**VIT_08s0056g00620, V-type proton ATPase subunit E in Vitis vinifera**

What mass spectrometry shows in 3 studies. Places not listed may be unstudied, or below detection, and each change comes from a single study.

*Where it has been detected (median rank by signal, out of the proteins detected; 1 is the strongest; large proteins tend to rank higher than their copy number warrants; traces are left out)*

• berry skin: no. 430 of 1000 (1 study)
• berry skin (Vitis vinifera with Vitis labrusca): no. 460 of 820 (1 study)
• berry skin (Vitis vinifera with Vitis berlandieri with Vitis riparia): no. 560 of 1000 (1 study)
• leaf: no. 1200 of 2900 (1 study)
• leaf (Vitis vinifera with Grapevine red blotch virus): no. 1400 of 3000 (1 study)
• young leaf: no. 1200 of 2400 (1 study)
• leaf petiole (Vitis vinifera with Grapevine red blotch virus): no. 1600 of 4000 (1 study)
• leaf petiole: no. 1700 of 3900 (1 study)
• young leaf (Vitis vinifera with Grapevine red blotch virus): no. 1400 of 2400 (1 study)

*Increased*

• berry mesocarp of Niagara Rosada grapevine | veraison vs pre-veraison | 5.1× (n=3)
• berry mesocarp of Niagara Rosada grapevine | post-veraison vs pre-veraison | 8.4× (n=3)
• berry mesocarp of Niagara Rosada grapevine | post-veraison vs veraison | 1.6× (n=3)